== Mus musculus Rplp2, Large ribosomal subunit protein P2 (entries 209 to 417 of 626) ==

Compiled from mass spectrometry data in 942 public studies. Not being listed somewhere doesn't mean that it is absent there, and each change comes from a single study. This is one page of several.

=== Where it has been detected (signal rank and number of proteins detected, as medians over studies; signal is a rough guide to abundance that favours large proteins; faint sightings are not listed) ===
* ovary: no. 470 of 6900 (2 studies, 54 to 880)
* microglia: no. 420 of 5600 (10 studies, middle half 150 to 510)
* proximal colon: no. 440 of 5900 (1 study)
* cardiomyocytes: no. 420 of 5500 (3 studies, 330 to 920)
* naive CD4+ T cells: no. 280 of 2300 (2 studies, 160 to 400)
* monocytic MDSCs: no. 250 of 1900 (1 study)
* cortical neurons (Mus musculus with West Nile virus): no. 410 of 4800 (1 study)
* epididymal white adipose tissue: no. 410 of 4800 (5 studies, 160 to 1200)
* oocytes: no. 360 of 3600 (4 studies, 240 to 1100)
* cochlea: no. 210 of 1300 (1 study)
* Pfa1 embryonic fibroblasts: no. 260 of 1900 (1 study)
* cornea (Mus musculus with Homo sapiens): no. 170 of 830 (1 study)
* embryo head: no. 530 of 7400 (1 study)
* aorta: no. 330 of 2800 (6 studies, 290 to 550)
* reprogrammed hepatocytes: no. 380 of 3800 (1 study)
* skeletal muscle fibers: no. 240 of 1500 (3 studies, 200 to 780)
* B cells: no. 490 of 6000 (3 studies, 170 to 1100)
* seminal vesicle: no. 160 of 560 (1 study)
* right ventricle: no. 450 of 4800 (4 studies, 360 to 1500)
* embryo: no. 480 of 5400 (2 studies, 140 to 820)
* soleus muscle: no. 390 of 3500 (8 studies, middle half 340 to 530)
* skin fibroblasts: no. 500 of 5400 (1 study)
* trachea: no. 240 of 1300 (1 study)
* bone marrow monocytes: no. 440 of 4100 (1 study)
* brainstem: no. 480 of 5000 (2 studies, 480 to 490)
* TtT/GF cells: no. 310 of 2000 (1 study)
* colon secretory progenitor cells: no. 240 of 1100 (1 study)
* liver sinusoidal endothelial cells: no. 560 of 6500 (1 study)
* intestinal crypts: no. 430 of 3800 (2 studies, 95 to 770)
* spinal cord neural stem cells: no. 520 of 5400 (1 study)
* preosteoclasts: no. 530 of 5600 (1 study)
* ileum (Mus musculus with Schistosoma mansoni): no. 230 of 1100 (1 study)
* forebrain: no. 500 of 4700 (2 studies, 320 to 680)
* striatum: no. 520 of 5100 (9 studies, middle half 430 to 740)
* diaphragm: no. 570 of 6100 (1 study)
* naive CD8+ T cells: no. 500 of 4700 (2 studies, 180 to 820)
* retinal progenitor cells: no. 510 of 4700 (1 study)
* cortical projection neurons: no. 280 of 1400 (1 study)
* cortex: no. 430 of 3400 (4 studies, 110 to 610)
* cerebral cortex: no. 520 of 4800 (14 studies, middle half 390 to 940)
* motor cortex: no. 340 of 2100 (1 study)
* pulmonary artery smooth muscle cells: no. 360 of 2200 (1 study)
* immortalized macrophages: no. 530 of 4900 (1 study)
* podocytes: no. 560 of 5500 (2 studies, 390 to 730)
* left ventricle: no. 520 of 4700 (6 studies, 350 to 2100)
* lymph node T cells: no. 650 of 7000 (1 study)
* bone marrow neutrophils: no. 470 of 3700 (4 studies, 250 to 1700)
* primary neurons: no. 230 of 900 (1 study)
* jejunum: no. 520 of 4500 (4 studies, 85 to 2300)
* dorsal root ganglion macrophages: no. 340 of 1900 (1 study)
* heart: no. 480 of 3400 (36 studies, middle half 380 to 650)
* skeletal muscle: no. 430 of 2800 (17 studies, middle half 180 to 540)
* T cells: no. 590 of 5100 (4 studies, 36 to 1500)
* spleen B cells: no. 640 of 5900 (2 studies, 180 to 1100)
* spinal cord: no. 480 of 3300 (5 studies, 230 to 960)
* rectus femoris muscle: no. 440 of 2700 (1 study)
* medial forebrain bundle: no. 330 of 1500 (1 study)
* kidney: no. 620 of 5100 (25 studies, middle half 340 to 850)
* hepatocellular carcinoma tumor: no. 290 of 1100 (1 study)
* cortico-hippocampal neurons: no. 540 of 3800 (1 study)
* Purkinje cells: no. 450 of 2600 (1 study)
* heart left ventricle: no. 420 of 2200 (6 studies, 180 to 1600)
* morula: no. 440 of 2400 (4 studies, 60 to 730)
* hypothalamus: no. 560 of 3900 (9 studies, middle half 450 to 660)
* 1-cell embryo: no. 400 of 2000 (2 studies, 220 to 580)
* peripheral nerve: no. 490 of 2900 (1 study)
* flexor digitorum brevis muscle: no. 370 of 1700 (1 study)
* amniotic fluid: no. 220 of 530 (1 study)
* reticulocytes: no. 420 of 2000 (1 study)
* brown adipose tissue: no. 620 of 4300 (11 studies, middle half 270 to 1100)
* middle cerebral artery: no. 310 of 1100 (1 study)
* Th17 cells: no. 650 of 4600 (2 studies, 83 to 1200)
* quadriceps muscle: no. 530 of 3100 (3 studies, 410 to 860)
* kidney glomerulus: no. 910 of 8800 (1 study)
* brain: no. 670 of 4700 (44 studies, middle half 410 to 1200)
* hippocampus: no. 630 of 4100 (46 studies, middle half 360 to 950)
* synovial fluid: no. 440 of 2000 (1 study)
* colon tuft cells: no. 280 of 830 (1 study)
* ventral mesencephalon: no. 380 of 1500 (1 study)
* caudate putamen: no. 390 of 1500 (1 study)
* tendon: no. 560 of 3000 (2 studies, 130 to 990)
* lung tumor: no. 740 of 5000 (2 studies, 350 to 1100)
* retina: no. 590 of 3000 (14 studies, middle half 310 to 760)
* spinal cord stem cell cultures: no. 760 of 4900 (1 study)
* Th2 cells: no. 920 of 7200 (2 studies, 890 to 950)
* bone marrow myeloid cells: no. 190 of 300 (1 study)
* small mesenteric artery: no. 360 of 1100 (1 study)
* blood plasma: no. 470 of 1700 (2 studies, 240 to 710)
* myeloid-derived suppressor cells: no. 210 of 340 (1 study)
* tibialis anterior muscle: no. 500 of 1900 (4 studies, 350 to 760)
* metaphase II oocytes: no. 470 of 1600 (1 study)
* tear fluid: no. 430 of 1300 (2 studies, 320 to 540)
* 2-cell embryo: no. 520 of 1800 (2 studies, 450 to 590)
* circle of Willis: no. 770 of 4000 (1 study)
* colon (Mus musculus with Citrobacter rodentium): no. 860 of 4700 (1 study)
* muscle: no. 750 of 3500 (2 studies, 600 to 900)
* nucleus accumbens: no. 540 of 1700 (4 studies, 370 to 900)
* extensor digitorum longus muscle: no. 770 of 3400 (2 studies, 360 to 1200)
* thalamus: no. 960 of 5200 (2 studies, 370 to 1600)
* 8-cell embryo: no. 580 of 1900 (4 studies, 250 to 1300)
* CT26 cells: no. 620 of 2100 (1 study)
* heart infarct border zone: no. 730 of 2900 (1 study)
* glomerular endothelial cells: no. 860 of 4000 (1 study)
* ventral tegmental area: no. 780 of 3200 (1 study)
* triceps brachii muscle: no. 620 of 2000 (1 study)
* mesangial cells: no. 820 of 3500 (1 study)
* lens fiber cells: no. 670 of 2300 (1 study)
* lacrimal gland: no. 550 of 1500 (1 study)
* ascites: no. 550 of 1500 (2 studies, 510 to 590)
* small intestine epithelium: no. 940 of 4200 (2 studies, 120 to 1800)
* aortic arch: no. 640 of 1900 (2 studies, 570 to 710)
* MEF cells: no. 1000 of 5100 (1 study)
* suprachiasmatic nucleus: no. 560 of 1500 (1 study)
* thoracic aorta: no. 970 of 4400 (2 studies, 210 to 1700)
* right atrium: no. 1100 of 5500 (2 studies, 340 to 1900)
* LLC cells: no. 1100 of 5500 (1 study)
* prefrontal cortex: no. 1200 of 5600 (4 studies, 400 to 1700)
* primary hepatocytes: no. 1100 of 4900 (2 studies, 91 to 2100)
* hippocampal slice culture: no. 650 of 1800 (1 study)
* cultured hippocampal neurons: no. 1000 of 4400 (1 study)
* tenocytes: no. 1200 of 6200 (1 study)
* sperm: no. 1000 of 4200 (3 studies, 560 to 2400)
* lymph node fibroblastic reticular cells: no. 820 of 2800 (1 study)
* cortical thymic epithelial cells: no. 860 of 2900 (1 study)
* alveolar type 2 cells: no. 980 of 3700 (1 study)
* dentate gyrus: no. 990 of 3800 (2 studies, 500 to 1500)
* liver endothelial cells: no. 1000 of 4100 (1 study)
* ML-1 cells: no. 1400 of 7000 (1 study)
* bronchoalveolar lavage fluid: no. 630 of 1500 (2 studies, 200 to 1100)
* mammary xenograft tumor (Homo sapiens with Mus musculus): no. 1500 of 8100 (1 study)
* 4-cell embryo: no. 670 of 1700 (4 studies, 350 to 1600)
* urine: no. 740 of 2000 (1 study)
* pancreatic ductal adenocarcinoma xenograft (Homo sapiens with Mus musculus): no. 890 of 2800 (1 study)
* MII oocytes: no. 890 of 2700 (4 studies, 350 to 1400)
* B16 cells: no. 1300 of 5600 (1 study)
* aortic root: no. 880 of 2400 (1 study)
* gonadal white adipose tissue: no. 580 of 1000 (1 study)
* cortical GFP-negative cells: no. 1200 of 3900 (2 studies, 560 to 1800)
* blood myeloid cells: no. 1500 of 6000 (1 study)
* corpus callosum: no. 1400 of 5100 (2 studies, 1300 to 1500)
* cerebrospinal fluid: no. 970 of 1900 (2 studies, 700 to 1300)
* left atrium: no. 1700 of 5300 (2 studies, 320 to 3100)
* lung neutrophils: no. 1600 of 4000 (2 studies, 560 to 2700)
* back skin dermis: no. 1200 of 1900 (1 study)
* gastric epithelial cells: no. 1900 of 4400 (1 study)
* ear dermis: no. 1300 of 2000 (1 study)
* N9 microglia: no. 2500 of 6300 (1 study)
* forebrain excitatory neurons: no. 2300 of 4700 (1 study)
* germinal vesicle oocytes: no. 2100 of 3800 (2 studies, 480 to 3700)
* cortical astrocytes: no. 2100 of 3900 (2 studies, 140 to 4100)
* NSC-34 cells: no. 3100 of 6300 (1 study)
* MH22a cells: no. 3800 of 6300 (1 study)
* visceral adipose tissue: no. 4600 of 8700 (1 study)
* subcutaneous adipose tissue: no. 5100 of 8700 (1 study)

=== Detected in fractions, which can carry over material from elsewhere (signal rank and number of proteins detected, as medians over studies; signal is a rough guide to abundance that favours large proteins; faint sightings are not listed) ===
* dental epithelium, cytoplasm: no. 4 of 790 (1 study)
* dental epithelium, nucleus: no. 8 of 2000 (1 study)
* kidney, ribosomes: no. 7 of 310 (1 study)
* cortical neuron soma, soma: no. 33 of 5800 (1 study)
* neocortex, polysomes: no. 23 of 2000 (1 study)
* embryonic stem cells, cytosol: no. 36 of 3300 (1 study)
* liver, nuclear extract: no. 57 of 6500 (1 study)
* splenic dendritic cells, intracellular compartment: no. 28 of 1500 (1 study)
* RAW264.7 cells, extracellular vesicles: no. 23 of 930 (1 study)
* neocortex, 80S ribosomes: no. 39 of 2200 (1 study)
* Neuro-2a cells, soluble fraction: no. 32 of 1300 (1 study)
* liver, ribosomes: no. 17 of 280 (1 study)
* kidney, nuclear extract: no. 92 of 7200 (1 study)
* J774 macrophages, light membranes: no. 62 of 3100 (1 study)
* bone marrow, cytoplasm: no. 130 of 7300 (1 study)
* thymus, ribosomes: no. 23 of 230 (1 study)
* brain, ribosomes: no. 29 of 340 (1 study)
* small intestinal epithelial cells, cytosol: no. 110 of 4900 (1 study)
* MC38 cells, culture medium: no. 68 of 1800 (1 study)
* pancreas, soluble fraction: no. 110 of 4000 (1 study)
* cortical neurons, membranes: no. 78 of 1900 (1 study)
* brain, nucleus: no. 100 of 3100 (1 study)
* C2C12 cells, cytoplasm: no. 160 of 6900 (1 study)
* iKras PDAC cells, OOPS organic phase: no. 100 of 2600 (1 study)
* adipocytes, extracellular vesicles: no. 86 of 1800 (1 study)
* embryonic stem cells, acid-extracted histones: no. 72 of 1200 (1 study)
* inferior colliculus, synaptosome-enriched P2 fraction: no. 150 of 4700 (1 study)
* cancer-associated fibroblasts, culture medium: no. 130 of 3400 (1 study)
* gonadal white adipocytes, culture medium: no. 180 of 6900 (1 study)
* bone marrow, membranes: no. 210 of 8500 (1 study)
* stem cells, chromatin: no. 150 of 4300 (1 study)
* embryonic stem cells, mitotic chromosomes: no. 130 of 3100 (1 study)
* mesothelial cells, cytosol: no. 160 of 4200 (1 study)
* astrocytes, culture medium: no. 140 of 3400 (1 study)
* lung, nuclear extract: no. 210 of 7400 (1 study)
* hepatic stellate cells, cytosol: no. 140 of 3100 (1 study)
* pancreas, peptide fraction (molecular weight cut-off filtrate): no. 63 of 510 (1 study)
* brain microvessels, microvascular fragments: no. 270 of 9100 (1 study)
* frontal cortex, synaptosomes: no. 170 of 3000 (1 study)
* liver, membranes: no. 190 of 3500 (1 study)
* embryonic stem cells, ribosome pellet: no. 90 of 730 (1 study)
* hepatic stellate cells, membranes: no. 210 of 3900 (1 study)
* E0771 LM2 cells, plasma membrane: no. 200 of 3300 (1 study)
* B16-F10 cells, protein aggregates: no. 130 of 1400 (1 study)
* small intestinal epithelial cells, membranes: no. 290 of 6400 (1 study)
* primary hepatocytes, culture medium: no. 200 of 2900 (1 study)
* RAW264.7 osteoclast-like cells, extracellular vesicles: no. 91 of 610 (1 study)
* liver, nucleus: no. 200 of 2800 (1 study)
* forebrain, ribosome-enriched fraction: no. 77 of 400 (1 study)
* lens, membranes: no. 71 of 330 (1 study)
* T cells, extracellular vesicles: no. 99 of 620 (1 study)
* Neuro-2a cells, insoluble fraction: no. 120 of 800 (1 study)
* Tm1 cells, culture medium: no. 130 of 940 (1 study)
* embryonic fibroblasts, chromatin gradient fraction 5: no. 100 of 570 (1 study)
* C2C12 cells, nucleus: no. 330 of 5800 (1 study)